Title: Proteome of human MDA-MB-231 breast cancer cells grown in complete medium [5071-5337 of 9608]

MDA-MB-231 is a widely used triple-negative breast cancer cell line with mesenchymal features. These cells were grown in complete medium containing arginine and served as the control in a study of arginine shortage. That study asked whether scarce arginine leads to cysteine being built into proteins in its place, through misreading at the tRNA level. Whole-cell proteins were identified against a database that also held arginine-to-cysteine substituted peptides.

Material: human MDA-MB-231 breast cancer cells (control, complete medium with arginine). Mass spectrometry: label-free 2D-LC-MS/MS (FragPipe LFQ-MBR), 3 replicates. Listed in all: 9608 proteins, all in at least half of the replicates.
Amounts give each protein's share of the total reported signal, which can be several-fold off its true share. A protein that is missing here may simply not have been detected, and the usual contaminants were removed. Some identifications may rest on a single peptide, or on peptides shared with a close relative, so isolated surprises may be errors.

gene	protein	abundance (ppm)
FAM120B	Constitutive coactivator of peroxisome proliferator-activated receptor gamma	9.2
CNOT7	CCR4-NOT transcription complex subunit 7	9.2
RBM5	RNA-binding protein 5	9.2
SAMD4A	Protein Smaug homolog 1	9.2
LPCAT3	Lysophospholipid acyltransferase 5	9.2
RCSD1	CapZ-interacting protein	9.2
ARHGAP10	Rho GTPase-activating protein 10	9.2
OSBPL5	Oxysterol-binding protein-related protein 5	9.2
SMIM12	Small integral membrane protein 12	9.2
CCDC91	Coiled-coil domain-containing protein 91	9.2
SHB	SH2 domain-containing adapter protein B	9.2
GMPR	GMP reductase 1	9.2
ME3	NADP-dependent malic enzyme, mitochondrial	9.2
NCAPD3	Condensin-2 complex subunit D3	9.2
ITPRIP	Inositol 1,4,5-trisphosphate receptor-interacting protein	9.2
TNS1	Tensin-1	9.1
ERCC1	DNA excision repair protein ERCC-1	9.1
KAT8	Histone acetyltransferase KAT8	9.1
CRELD2	Protein disulfide isomerase CRELD2	9.1
RABAC1	Prenylated Rab acceptor protein 1	9.1
ENST00000406383.2		9.1
FNTA	Protein farnesyltransferase/geranylgeranyltransferase type-1 subunit alpha	9.1
TMEM41A	Transmembrane protein 41A	9.1
ANKRD54	Ankyrin repeat domain-containing protein 54	9.1
FNBP1L	Formin-binding protein 1-like	9.1
LGALSL	Galectin-related protein	9.1
LAMTOR4	Ragulator complex protein LAMTOR4	9.1
ESCO1	N-acetyltransferase ESCO1	9.1
ENST00000555673.1		9
HIRIP3	HIRA-interacting protein 3	9
CDK17	Cyclin-dependent kinase 17	9
RIN2	Ras and Rab interactor 2	9
KIAA0586	Protein TALPID3	9
TNRC6B	Trinucleotide repeat-containing gene 6B protein	9
FOXJ3	Forkhead box protein J3	9
KIAA0319L	Dyslexia-associated protein KIAA0319-like protein	9
ENST00000345041.4		9
SMAP2	Stromal membrane-associated protein 2	9
GDF15	Growth/differentiation factor 15	9
INTS8	Integrator complex subunit 8	9
PIGG	GPI ethanolamine phosphate transferase 2, catalytic subunit	8.9
GOLM2	Protein GOLM2	8.9
MPC2	Mitochondrial pyruvate carrier 2	8.9
TENT4B	Terminal nucleotidyltransferase 4B	8.9
C1orf174	UPF0688 protein C1orf174	8.9
CDCA3	Cell division cycle-associated protein 3	8.9
IRF2BPL	Probable E3 ubiquitin-protein ligase IRF2BPL	8.9
ATAD2	ATPase family AAA domain-containing protein 2	8.9
RAPGEF2	Rap guanine nucleotide exchange factor 2	8.9
SLC39A14	Metal cation symporter ZIP14	8.9
TTC5	Tetratricopeptide repeat protein 5	8.9
DTNBP1	Dysbindin	8.9
SREBF1	Sterol regulatory element-binding protein 1	8.9
CYBA	Cytochrome b-245 light chain	8.9
PDPK1	3-phosphoinositide-dependent protein kinase 1	8.9
OASL	2'-5'-oligoadenylate synthase-like protein	8.9
ENST00000333646.6		8.9
SLC30A5	Proton-coupled zinc antiporter SLC30A5	8.9
SPAST	Spastin	8.9
ENST00000405573.2		8.9
CORO2A	Coronin-2A	8.9
POMP	Proteasome maturation protein	8.9
TBC1D17	TBC1 domain family member 17	8.9
COX18	Cytochrome c oxidase assembly protein COX18, mitochondrial	8.9
ENST00000295874.10		8.9
KCTD14	BTB/POZ domain-containing protein KCTD14	8.9
HECTD3	E3 ubiquitin-protein ligase HECTD3	8.8
LRATD2	Protein LRATD2	8.8
CDK13	Cyclin-dependent kinase 13	8.8
TMEM258	Dolichyl-diphosphooligosaccharide--protein glycosyltransferase subunit TMEM258	8.8
PAN3	PAN2-PAN3 deadenylation complex subunit PAN3	8.8
EXT2	Exostosin-2	8.8
GDAP1	Ganglioside-induced differentiation-associated protein 1	8.8
SHPK	Sedoheptulokinase	8.8
MTARC2	Mitochondrial amidoxime reducing component 2	8.8
ENST00000265836.7		8.8
PSMG4	Proteasome assembly chaperone 4	8.8
PTPRM	Receptor-type tyrosine-protein phosphatase mu	8.8
TMEM256	Transmembrane protein 256	8.8
SOS2	Son of sevenless homolog 2	8.8
MFSD1	Lysosomal dipeptide transporter MFSD1	8.8
INTS10	Integrator complex subunit 10	8.8
PAK1	Serine/threonine-protein kinase PAK 1	8.7
LPIN2	Phosphatidate phosphatase LPIN2	8.7
TMED3	Transmembrane emp24 domain-containing protein 3	8.7
USP3	Ubiquitin carboxyl-terminal hydrolase 3	8.7
NAAA	N-acylethanolamine-hydrolyzing acid amidase	8.7
MTERF3	Transcription termination factor 3, mitochondrial	8.7
VPS72	Vacuolar protein sorting-associated protein 72 homolog	8.7
SCFD2	Sec1 family domain-containing protein 2	8.7
DGLUCY	D-glutamate cyclase, mitochondrial	8.7
CDCA5	Sororin	8.7
BLOC1S1	Biogenesis of lysosome-related organelles complex 1 subunit 1	8.7
ANOS1	Anosmin-1	8.7
FAM98C	Protein FAM98C	8.7
GINS2	DNA replication complex GINS protein PSF2	8.7
SENP1	Sentrin-specific protease 1	8.7
ENPP1	Ectonucleotide pyrophosphatase/phosphodiesterase family member 1	8.7
PIK3CD	Phosphatidylinositol 4,5-bisphosphate 3-kinase catalytic subunit delta isoform	8.7
CCPG1	Cell cycle progression protein 1	8.7
RCCD1	RCC1 domain-containing protein 1	8.6
KCTD10	BTB/POZ domain-containing adapter for CUL3-mediated RhoA degradation protein 3	8.6
CARD10	Caspase recruitment domain-containing protein 10	8.6
WIPF1	WAS/WASL-interacting protein family member 1	8.6
ERRFI1	ERBB receptor feedback inhibitor 1	8.6
MAFG	Transcription factor MafG	8.6
SLC7A11	Cystine/glutamate transporter	8.6
CYBRD1	Plasma membrane ascorbate-dependent reductase CYBRD1	8.6
INCENP	Inner centromere protein	8.6
ENST00000326592.9		8.6
TMEM87A	Transmembrane protein 87A	8.6
POLR3D	DNA-directed RNA polymerase III subunit RPC4	8.6
NBR1	Next to BRCA1 gene 1 protein	8.6
BLTP3A	Bridge-like lipid transfer protein family member 3A	8.6
EPM2AIP1	EPM2A-interacting protein 1	8.6
AURKAIP1	Small ribosomal subunit protein mS38	8.6
TGS1	Trimethylguanosine synthase	8.6
DSCC1	Sister chromatid cohesion protein DCC1	8.6
ZZEF1	Zinc finger ZZ-type and EF-hand domain-containing protein 1	8.6
RPAP2	Putative RNA polymerase II subunit B1 CTD phosphatase RPAP2	8.6
WWTR1	WW domain-containing transcription regulator protein 1	8.6
ENST00000391764.3		8.6
CYLD	Ubiquitin carboxyl-terminal hydrolase CYLD	8.6
UCK1	Uridine-cytidine kinase 1	8.5
AFF4	AF4/FMR2 family member 4	8.5
DOCK6	Dedicator of cytokinesis protein 6	8.5
HMGCS1	Hydroxymethylglutaryl-CoA synthase, cytoplasmic	8.5
DALRD3	DALR anticodon-binding domain-containing protein 3	8.5
TLN2	Talin-2	8.5
CNOT6L	CCR4-NOT transcription complex subunit 6-like	8.5
SMARCAD1	SWI/SNF-related matrix-associated actin-dependent regulator of chromatin subfamily A containing DEAD/H box 1	8.5
PTPN9	Tyrosine-protein phosphatase non-receptor type 9	8.5
THBS1	Thrombospondin-1	8.5
USP13	Ubiquitin carboxyl-terminal hydrolase 13	8.5
CIB1	Calcium and integrin-binding protein 1	8.5
CACUL1	CDK2-associated and cullin domain-containing protein 1	8.5
GLIPR1	Glioma pathogenesis-related protein 1	8.5
ACAD11	Acyl-CoA dehydrogenase family member 11	8.5
HABP4	Intracellular hyaluronan-binding protein 4	8.5
MED14	Mediator of RNA polymerase II transcription subunit 14	8.5
MFGE8	Lactadherin	8.5
TRIM27	Zinc finger protein RFP	8.5
CKS2	Cyclin-dependent kinases regulatory subunit 2	8.5
FBXO21	F-box only protein 21	8.5
INTS9	Integrator complex subunit 9	8.4
RNF25	E3 ubiquitin-protein ligase RNF25	8.4
ISCA1	Iron-sulfur cluster assembly 1 homolog, mitochondrial	8.4
RABL2B	Rab-like protein 2B	8.4
CRADD	Death domain-containing protein CRADD	8.4
HDHD2	Haloacid dehalogenase-like hydrolase domain-containing protein 2	8.4
NDUFA11	NADH dehydrogenase [ubiquinone] 1 alpha subcomplex subunit 11	8.4
DAXX	Death domain-associated protein 6	8.4
PYROXD1	Pyridine nucleotide-disulfide oxidoreductase domain-containing protein 1	8.4
SURF1	Surfeit locus protein 1	8.4
COA1	Cytochrome c oxidase assembly factor 1 homolog	8.4
C2CD2L	Phospholipid transfer protein C2CD2L	8.4
ASB6	Ankyrin repeat and SOCS box protein 6	8.4
AHNAK_HUMAN		8.4
MARF1	Meiosis regulator and mRNA stability factor 1	8.4
BORCS5	BLOC-1-related complex subunit 5	8.4
CDA	Cytidine deaminase	8.4
RABIF	Guanine nucleotide exchange factor MSS4	8.4
PKN3	Serine/threonine-protein kinase N3	8.4
PCCB	Propionyl-CoA carboxylase beta chain, mitochondrial	8.3
ENST00000287546.4		8.3
CDC42SE2	CDC42 small effector protein 2	8.3
MTG2	Mitochondrial ribosome-associated GTPase 2	8.3
CDK2AP1	Cyclin-dependent kinase 2-associated protein 1	8.3
SLC12A2	Solute carrier family 12 member 2	8.3
RRAD	GTP-binding protein RAD	8.3
VPS54	Vacuolar protein sorting-associated protein 54	8.3
DENND1A	DENN domain-containing protein 1A	8.3
CEP43	Centrosomal protein 43	8.3
DLG3	Disks large homolog 3	8.3
PDE2A	cGMP-dependent 3',5'-cyclic phosphodiesterase	8.3
AKAP12	A-kinase anchor protein 12	8.3
ERO1B	ERO1-like protein beta	8.3
ELP5	Elongator complex protein 5	8.3
EIF4EBP1	Eukaryotic translation initiation factor 4E-binding protein 1	8.3
IPO13	Importin-13	8.3
RALGAPB	Ral GTPase-activating protein subunit beta	8.3
NME6	Nucleoside diphosphate kinase 6	8.3
MTMR6	Phosphatidylinositol-3,5-bisphosphate 3-phosphatase MTMR6	8.2
BANP	Protein BANP	8.2
FBXW11	F-box/WD repeat-containing protein 11	8.2
MIER1	Mesoderm induction early response protein 1	8.2
ABCC5	ATP-binding cassette sub-family C member 5	8.2
RWDD4	RWD domain-containing protein 4	8.2
HELLS	Lymphoid-specific helicase	8.2
PHRF1	PHD and RING finger domain-containing protein 1	8.2
CCDC97	Coiled-coil domain-containing protein 97	8.2
YOD1	Ubiquitin thioesterase OTU1	8.2
SMCR8	Guanine nucleotide exchange protein SMCR8	8.2
PIK3CA	Phosphatidylinositol 4,5-bisphosphate 3-kinase catalytic subunit alpha isoform	8.2
FLYWCH1	FLYWCH-type zinc finger-containing protein 1	8.2
SNX19	Sorting nexin-19	8.2
MTMR14	Phosphatidylinositol-3,5-bisphosphate 3-phosphatase MTMR14	8.2
ENST00000375646.1		8.2
ATRX	Transcriptional regulator ATRX	8.2
RXRA	Retinoic acid receptor RXR-alpha	8.1
GTPBP3	5-taurinomethyluridine-[tRNA] synthase subunit GTPB3, mitochondrial	8.1
NT5DC2	5'-nucleotidase domain-containing protein 2	8.1
FMC1	Protein FMC1 homolog	8.1
ZNF148	Zinc finger protein 148	8.1
TAF5	Transcription initiation factor TFIID subunit 5	8.1
ACTR1B	Beta-centractin	8.1
SGSH	N-sulphoglucosamine sulphohydrolase	8.1
ECM1	Extracellular matrix protein 1	8.1
RBSN	Rabenosyn-5	8.1
NMES1	Normal mucosa of esophagus-specific gene 1 protein	8.1
SEPTIN6	Septin-6	8.1
PIP4P2	Type 2 phosphatidylinositol 4,5-bisphosphate 4-phosphatase	8.1
WDR83	WD repeat domain-containing protein 83	8.1
HM13	Signal peptide peptidase	8.1
PCF11	Pre-mRNA cleavage complex 2 protein Pcf11	8.1
MARK1	Serine/threonine-protein kinase MARK1	8.1
RB1CC1	RB1-inducible coiled-coil protein 1	8.1
CNOT4	CCR4-NOT transcription complex subunit 4	8.1
SPG7	Mitochondrial inner membrane m-AAA protease component paraplegin	8.1
SHOC2	Leucine-rich repeat protein SHOC-2	8.1
LHPP	Phospholysine phosphohistidine inorganic pyrophosphate phosphatase	8.1
RFX5	DNA-binding protein RFX5	8.1
DDX28	Probable ATP-dependent RNA helicase DDX28	8.1
CDC34	Ubiquitin-conjugating enzyme E2 R1	8.1
DTNA	Dystrobrevin alpha	8.1
EEF1AKMT4	EEF1A lysine methyltransferase 4	8.1
VKORC1L1	Vitamin K epoxide reductase complex subunit 1-like protein 1	8
DVL3	Segment polarity protein dishevelled homolog DVL-3	8
ZNF830	Zinc finger protein 830	8
ENST00000566173.1		8
GLA	Alpha-galactosidase A	8
ENOPH1	Enolase-phosphatase E1	8
PTEN	Phosphatidylinositol 3,4,5-trisphosphate 3-phosphatase and dual-specificity protein phosphatase PTEN	8
RASA2	Ras GTPase-activating protein 2	8
EMSY	BRCA2-interacting transcriptional repressor EMSY	8
ENST00000541890.1		8
TCIRG1	V-type proton ATPase 116 kDa subunit a 3	8
BUB1B	Mitotic checkpoint serine/threonine-protein kinase BUB1 beta	8
ENST00000505839.1		8
SMIM13	Small integral membrane protein 13	8
PYGO2	Pygopus homolog 2	8
ZCRB1	Zinc finger CCHC-type and RNA-binding motif-containing protein 1	8
RPP40	Ribonuclease P protein subunit p40	8
ENST00000397170.3		8
MRS2	Magnesium transporter MRS2 homolog, mitochondrial	8
TSPAN6	Tetraspanin-6	8
ATG12	Ubiquitin-like protein ATG12	8
ATPAF2	ATP synthase mitochondrial F1 complex assembly factor 2	8
INPP4A	Inositol polyphosphate-4-phosphatase type I A	8
TRIM3	Tripartite motif-containing protein 3	7.9
CDK19	Cyclin-dependent kinase 19	7.9
CPNE2	Copine-2	7.9
ENST00000266517.4		7.9
ERCC4	DNA repair endonuclease XPF	7.9
TMEM87B	Transmembrane protein 87B	7.9
PRKD2	Serine/threonine-protein kinase D2	7.9
IGFBP7	Insulin-like growth factor-binding protein 7	7.9
CCNL1	Cyclin-L1	7.9
XIAP	E3 ubiquitin-protein ligase XIAP	7.9
TRIM24	Transcription intermediary factor 1-alpha	7.9
ISG20L2	Interferon-stimulated 20 kDa exonuclease-like 2	7.9
DHX35	Probable ATP-dependent RNA helicase DHX35	7.9
IRF9	Interferon regulatory factor 9	7.9
GPSM1	G-protein-signaling modulator 1	7.9
RAB31	Ras-related protein Rab-31	7.9
PHYH	Phytanoyl-CoA dioxygenase, peroxisomal	7.9
GEM	GTP-binding protein GEM	7.9